## Proteome of flow-sorted hematopoietic stem cells from mouse bone marrow (1 to 226 of 8592)

Hematopoietic stem cells were sorted by flow cytometry from the bone marrow of wild-type mice and of mice with a conditional knockout of Nat10. Batches of a few thousand cells were digested directly in the well and analysed by data-independent acquisition on an Orbitrap Astral instrument. Nat10 is the enzyme that places N4-acetylcytidine (ac4C) on RNA, a modification linked to mRNA stability and translation. This page combines the runs without separating the two genotypes, so it describes stem cells in general rather than the effect of losing Nat10.

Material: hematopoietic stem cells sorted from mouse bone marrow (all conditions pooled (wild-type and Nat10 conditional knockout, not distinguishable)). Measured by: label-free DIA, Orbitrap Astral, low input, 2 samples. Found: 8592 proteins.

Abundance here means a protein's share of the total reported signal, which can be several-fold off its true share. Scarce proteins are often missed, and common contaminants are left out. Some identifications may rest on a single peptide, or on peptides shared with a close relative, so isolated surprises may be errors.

gene	accession	protein name	amount (%)
H4c1	P62806	Histone H4	2
H1-3	P43277	Histone H1.3	0.81
H2ac4/H2ac6/H2ac7/…	C0HKE1	Histone H2A type 1-B	0.78
H1-4	P43274	Histone H1.4	0.75
Actb/Actg1	P60710	Actin, cytoplasmic 1	0.71
Atp5f1b	P56480	ATP synthase F(1) complex catalytic subunit beta, mitochondrial	0.44
Hsp90ab1	P11499	Heat shock protein HSP 90-beta	0.42
Calr	P14211	Calreticulin	0.42
H1-5	P43276	Histone H1.5	0.42
Atp5f1a	Q03265	ATP synthase F(1) complex subunit alpha, mitochondrial	0.37
Hnrnpa2b1	O88569	Heterogeneous nuclear ribonucleoproteins A2/B1	0.35
Slc25a5	P51881	ADP/ATP translocase 2	0.33
Vim	P20152	Vimentin	0.33
Pdia3	P27773	Protein disulfide-isomerase A3	0.33
Tuba1b/Tuba1c	P05213	Tubulin alpha-1B chain	0.32
H2bc12	Q8CGP1	Histone H2B type 1-K	0.31
Hsp90b1	P08113	Endoplasmin	0.3
Hspa5	P20029	Endoplasmic reticulum chaperone BiP	0.29
Lmnb1	P14733	Lamin-B1	0.28
Hnrnpu	Q8VEK3	Heterogeneous nuclear ribonucleoprotein U	0.27
Ncl	P09405	Nucleolin	0.26
Ndufa4	Q62425	Cytochrome c oxidase subunit NDUFA4	0.25
Pfn1	P62962	Profilin-1	0.24
Gapdh	P16858	Glyceraldehyde-3-phosphate dehydrogenase	0.24
H1-0	P10922	Histone H1.0	0.24
P4hb	P09103	Protein disulfide-isomerase	0.23
Hspe1	Q64433	10 kDa heat shock protein, mitochondrial	0.23
Aldh2	P47738	Aldehyde dehydrogenase, mitochondrial	0.23
Rps8	P62242	Small ribosomal subunit protein eS8	0.23
Hspd1	P63038	60 kDa heat shock protein, mitochondrial	0.23
Atp5f1d	Q9D3D9	ATP synthase F(1) complex subunit delta, mitochondrial	0.23
Rps9	Q6ZWN5	Small ribosomal subunit protein uS4	0.23
Eef1a1	P10126	Elongation factor 1-alpha 1	0.23
Ywhaz	P63101	14-3-3 protein zeta/delta	0.22
Rpl6	P47911	Large ribosomal subunit protein eL6	0.22
Rpl13	P47963	Large ribosomal subunit protein eL13	0.22
Rps6	P62754	Small ribosomal subunit protein eS6	0.22
Ptbp1	P17225	Polypyrimidine tract-binding protein 1	0.21
Rps25	P62852	Small ribosomal subunit protein eS25	0.21
Ppia	P17742	Peptidyl-prolyl cis-trans isomerase A	0.21
Macroh2a1	Q9QZQ8	Core histone macro-H2A.1	0.21
Rdx	P26043	Radixin	0.21
H1-1	P43275	Histone H1.1	0.21
Tmpo	Q61029	Lamina-associated polypeptide 2, isoforms beta/delta/epsilon/gamma	0.2
Slc25a3	Q8VEM8	Solute carrier family 25 member 3	0.2
Slc25a4	P48962	ADP/ATP translocase 1	0.2
Rps3	P62908	Small ribosomal subunit protein uS3	0.2
Ran	P62827	GTP-binding nuclear protein Ran	0.19
Myh9	Q8VDD5	Myosin-9	0.19
Hnrnpm	Q9D0E1	Heterogeneous nuclear ribonucleoprotein M	0.19
Mdh2	P08249	Malate dehydrogenase, mitochondrial	0.19
Rplp0	P14869	Large ribosomal subunit protein uL10	0.19
Rbmxl1	Q91VM5	RNA binding motif protein, X-linked-like-1	0.19
Phb1	P67778	Prohibitin 1	0.19
Phb2	O35129	Prohibitin-2	0.18
H2az1/H2az2	P0C0S6	Histone H2A.Z	0.18
Vdac2	Q60930	Non-selective voltage-gated ion channel VDAC2	0.17
Eef2	P58252	Elongation factor 2	0.17
Rpl7a	P12970	Large ribosomal subunit protein eL8	0.17
Rpl12	P35979	Large ribosomal subunit protein uL11	0.17
Aco2	Q99KI0	Aconitate hydratase, mitochondrial	0.17
Canx	P35564	Calnexin	0.17
Rps18	P62270	Small ribosomal subunit protein uS13	0.17
Hnrnpa1	P49312	Heterogeneous nuclear ribonucleoprotein A1	0.17
Pkm	P52480	Pyruvate kinase PKM	0.17
Hp1bp3	Q3TEA8	Heterochromatin protein 1-binding protein 3	0.17
Myh10	Q61879	Myosin-10	0.17
Rack1	P68040	Small ribosomal subunit protein RACK1	0.17
Pdia6	Q922R8	Protein disulfide-isomerase A6	0.17
Cs	Q9CZU6	Citrate synthase, mitochondrial	0.17
Trap1	Q9CQN1	Heat shock protein 75 kDa, mitochondrial	0.17
Lmna	P48678	Prelamin-A/C	0.16
Flna	Q8BTM8	Filamin-A	0.16
Tagln2	Q9WVA4	Transgelin-2	0.16
Sfpq	Q8VIJ6	Splicing factor, proline- and glutamine-rich	0.16
Prdx1	P35700	Peroxiredoxin-1	0.16
Actbl2	Q8BFZ3	Beta-actin-like protein 2	0.16
Rap1b	Q99JI6	Ras-related protein Rap-1b	0.16
Serpinh1	P19324	Serpin H1	0.16
Fbl	P35550	rRNA 2'-O-methyltransferase fibrillarin	0.16
Cltc	Q68FD5	Clathrin heavy chain 1	0.16
Rpl18	P35980	Large ribosomal subunit protein eL18	0.16
Fabp4	P04117	Fatty acid-binding protein, adipocyte	0.15
Rpl7	P14148	Large ribosomal subunit protein uL30	0.15
Hsp90aa1	P07901	Heat shock protein HSP 90-alpha	0.15
Ddx39a	Q8VDW0	ATP-dependent RNA helicase DDX39A	0.15
Cfl1	P18760	Cofilin-1	0.15
Rpl4	Q9D8E6	Large ribosomal subunit protein uL4	0.15
Vcp	Q01853	Transitional endoplasmic reticulum ATPase	0.15
Thbs1	P35441	Thrombospondin-1	0.15
Hnrnpk	P61979	Heterogeneous nuclear ribonucleoprotein K	0.15
Ddx17	Q501J6	Probable ATP-dependent RNA helicase DDX17	0.14
Ppib	P24369	Peptidyl-prolyl cis-trans isomerase B	0.14
Rpl11	Q9CXW4	Large ribosomal subunit protein uL5	0.14
Rpl17	Q9CPR4	Large ribosomal subunit protein uL22	0.14
Glud1	P26443	Glutamate dehydrogenase 1, mitochondrial	0.14
Hadhb	Q99JY0	Trifunctional enzyme subunit beta, mitochondrial	0.14
Rpn1	Q91YQ5	Dolichyl-diphosphooligosaccharide--protein glycosyltransferase subunit 1	0.14
Anxa5	P48036	Annexin A5	0.14
Cyp4b1	Q64462	Cytochrome P450 4B1	0.14
Vdac1	Q60932	Non-selective voltage-gated ion channel VDAC1	0.14
Tln1	P26039	Talin-1	0.14
Eno1	P17182	Alpha-enolase	0.14
Gnb1	P62874	Guanine nucleotide-binding protein G(I)/G(S)/G(T) subunit beta-1	0.14
Rpl34	Q9D1R9	Large ribosomal subunit protein eL34	0.14
Rab11b	P46638	Ras-related protein Rab-11B	0.14
Rps16	P14131	Small ribosomal subunit protein uS9	0.14
Tubb4b	P68372	Tubulin beta-4B chain	0.14
Hnrnpa3	Q8BG05	Heterogeneous nuclear ribonucleoprotein A3	0.13
Ak2	Q9WTP6	Adenylate kinase 2, mitochondrial	0.13
Aldoa	P05064	Fructose-bisphosphate aldolase A	0.13
Rpl23a	P62751	Large ribosomal subunit protein uL23	0.13
Arf3/Arf1	P61205	ADP-ribosylation factor 3	0.13
Eif4a1	P60843	Eukaryotic initiation factor 4A-I	0.13
Tubb5	P99024	Tubulin beta-5 chain	0.13
Rpl13a	P19253	Large ribosomal subunit protein uL13	0.13
Ddx5	Q61656	Probable ATP-dependent RNA helicase DDX5	0.13
Cycs	P62897	Cytochrome c, somatic	0.13
Prdx6	O08709	Peroxiredoxin-6	0.13
Srsf1	Q6PDM2	Serine/arginine-rich splicing factor 1	0.13
Gnai2	P08752	Guanine nucleotide-binding protein G(i) subunit alpha-2	0.13
Tgm2	P21981	Protein-glutamine gamma-glutamyltransferase 2	0.12
Rpl27a	P14115	Large ribosomal subunit protein uL15	0.12
Hspa9	P38647	Stress-70 protein, mitochondrial	0.12
Lbr	Q3U9G9	Delta(14)-sterol reductase LBR	0.12
Rpl22	P67984	Large ribosomal subunit protein eL22	0.12
Ddx39b	Q9Z1N5	Spliceosome RNA helicase Ddx39b	0.12
Hnrnpd	Q60668	Heterogeneous nuclear ribonucleoprotein D0	0.12
Rpl3	P27659	Large ribosomal subunit protein uL3	0.12
Rcc2	Q8BK67	Protein RCC2	0.12
Rab8a	P55258	Ras-related protein Rab-8A	0.12
Hnrnpab	Q99020	Heterogeneous nuclear ribonucleoprotein A/B	0.12
Ctsd	P18242	Cathepsin D	0.12
Fus	P56959	RNA-binding protein FUS	0.12
Rps19	Q9CZX8	Small ribosomal subunit protein eS19	0.12
Myl12b	Q3THE2	Myosin regulatory light chain 12B	0.12
Prdx3	P20108	Thioredoxin-dependent peroxide reductase, mitochondrial	0.12
Pdia4	P08003	Protein disulfide-isomerase A4	0.11
Set	Q9EQU5	Protein SET	0.11
Eef1d	P57776	Elongation factor 1-delta	0.11
H1-2	P15864	Histone H1.2	0.11
Rpl14	Q9CR57	Large ribosomal subunit protein eL14	0.11
Tpm3	P21107	Tropomyosin alpha-3 chain	0.11
Hspa8	P63017	Heat shock cognate 71 kDa protein	0.11
Rab7a	P51150	Ras-related protein Rab-7a	0.11
Txn	P10639	Thioredoxin	0.11
Hnrnpc	Q9Z204	Heterogeneous nuclear ribonucleoproteins C1/C2	0.11
Cox7a2	P48771	Cytochrome c oxidase subunit 7A2, mitochondrial	0.11
Rpl28	P41105	Large ribosomal subunit protein eL28	0.11
Rab5c	P35278	Ras-related protein Rab-5C	0.11
Snrpd2	P62317	Small nuclear ribonucleoprotein Sm D2	0.11
H3c1/H3c2	P68433	Histone H3.1	0.11
Myl6b	Q8CI43	Myosin light chain 6B	0.11
Atp5f1c	Q91VR2	ATP synthase F(1) complex subunit gamma, mitochondrial	0.11
Arpc4	P59999	Actin-related protein 2/3 complex subunit 4	0.11
Ddx21	Q9JIK5	Nucleolar RNA helicase 2	0.11
Rps2	P25444	Small ribosomal subunit protein uS5	0.1
Rpl10a	P53026	Large ribosomal subunit protein uL1	0.1
Rplp2	P99027	Large ribosomal subunit protein P2	0.1
Fubp1	Q91WJ8	Far upstream element-binding protein 1	0.1
Sf3b3	Q921M3	Splicing factor 3B subunit 3	0.1
Acadm	P45952	Medium-chain specific acyl-CoA dehydrogenase, mitochondrial	0.1
Rps4x	P62702	Small ribosomal subunit protein eS4	0.1
Clic1	Q9Z1Q5	Chloride intracellular channel protein 1	0.1
Ctsz	Q9WUU7	Cathepsin Z	0.1
Rpl8	P62918	Large ribosomal subunit protein uL2	0.1
Stmn1	P54227	Stathmin	0.1
Rps28	P62858	Small ribosomal subunit protein eS28	0.1
Rpsa	P14206	Small ribosomal subunit protein uS2	0.1
Cox7c	P17665	Cytochrome c oxidase subunit 7C, mitochondrial	0.1
Khsrp	Q3U0V1	Far upstream element-binding protein 2	0.1
Cct3	P80318	T-complex protein 1 subunit gamma	0.1
Eef1b	O70251	Elongation factor 1-beta	0.1
Rps23	P62267	Small ribosomal subunit protein uS12	0.1
Pabpc1	P29341	Polyadenylate-binding protein 1	0.099
Rps13	P62301	Small ribosomal subunit protein uS15	0.099
Prpf19	Q99KP6	Pre-mRNA-processing factor 19	0.099
Rpl26	P61255	Large ribosomal subunit protein uL24	0.099
Taldo1	Q93092	Transaldolase	0.098
U2af1	Q9D883	Splicing factor U2AF 35 kDa subunit	0.098
Etfb	Q9DCW4	Electron transfer flavoprotein subunit beta	0.098
Idh3a	Q9D6R2	Isocitrate dehydrogenase [NAD] subunit alpha, mitochondrial	0.098
Coro1a	O89053	Coronin-1A	0.098
Vdac3	Q60931	Non-selective voltage-gated ion channel VDAC3	0.097
Trim28	Q62318	Transcription intermediary factor 1-beta	0.097
Dhx9	O70133	ATP-dependent RNA helicase A	0.097
Idh2	P54071	Isocitrate dehydrogenase [NADP], mitochondrial	0.097
Npm1	Q61937	Nucleophosmin	0.097
Erp29	P57759	Endoplasmic reticulum resident protein 29	0.097
Msn	P26041	Moesin	0.096
Ahcy	P50247	Adenosylhomocysteinase	0.095
Hnrnpl	Q8R081	Heterogeneous nuclear ribonucleoprotein L	0.095
Abracl	Q4KML4	Costars family protein ABRACL	0.095
Ddost	O54734	Dolichyl-diphosphooligosaccharide--protein glycosyltransferase 48 kDa subunit	0.094
Atp5po	Q9DB20	ATP synthase peripheral stalk subunit OSCP, mitochondrial	0.094
Hadha	Q8BMS1	Trifunctional enzyme subunit alpha, mitochondrial	0.093
Flnc	Q8VHX6	Filamin-C	0.093
Tufm	Q8BFR5	Elongation factor Tu, mitochondrial	0.093
Rpl15	Q9CZM2	Large ribosomal subunit protein eL15	0.093
Capza1	P47753	F-actin-capping protein subunit alpha-1	0.093
Prdx2	Q61171	Peroxiredoxin-2	0.093
Elavl1	P70372	ELAV-like protein 1	0.092
Ywhae	P62259	14-3-3 protein epsilon	0.092
Acadl	P51174	Long-chain specific acyl-CoA dehydrogenase, mitochondrial	0.092
Pcbp2	Q61990	Poly(rC)-binding protein 2	0.091
Rpl35	Q6ZWV7	Large ribosomal subunit protein uL29	0.09
Syncrip	Q7TMK9	Heterogeneous nuclear ribonucleoprotein Q	0.09
Itga2b	Q9QUM0	Integrin alpha-IIb	0.089
Ckap4	Q8BMK4	Cytoskeleton-associated protein 4	0.089
Ywhag	P61982	14-3-3 protein gamma	0.088
Akr1b1	P45376	Aldo-keto reductase family 1 member B1	0.088
Hk1	P17710	Hexokinase-1	0.086
Lmnb2	P21619	Lamin-B2	0.086
Tpi1	P17751	Triosephosphate isomerase	0.086
Atp1a1	Q8VDN2	Sodium/potassium-transporting ATPase subunit alpha-1	0.086
Atp5pb	Q9CQQ7	ATP synthase peripheral stalk subunit b, mitochondrial	0.086
Acat1	Q8QZT1	Acetyl-CoA acetyltransferase, mitochondrial	0.086
Sf3b1	Q99NB9	Splicing factor 3B subunit 1	0.085
Eef1g	Q9D8N0	Elongation factor 1-gamma	0.085
Atp5mf	P56135	ATP synthase F(0) complex subunit f, mitochondrial	0.085
H2-D1	P01899	H-2 class I histocompatibility antigen, D-B alpha chain	0.084
Psme1	P97371	Proteasome activator complex subunit 1	0.084
Srsf3	P84104	Serine/arginine-rich splicing factor 3	0.084
Numa1	E9Q7G0	Nuclear mitotic apparatus protein 1	0.084
Actn1	Q7TPR4	Alpha-actinin-1	0.084
Cox4i1	P19783	Cytochrome c oxidase subunit 4 isoform 1, mitochondrial	0.083

The most abundant proteins are those expected in a small, nucleus-rich cell: linker and core histones, lamin B1, ribosomal proteins, mitochondrial ATP synthase and ADP/ATP translocases, and the ER chaperones calreticulin, PDIA3, endoplasmin and BiP. With very few input cells and no peptide counts, some low-ranked identifications may rest on single peptides. Sorted populations can also carry small amounts of protein from other bone-marrow cells.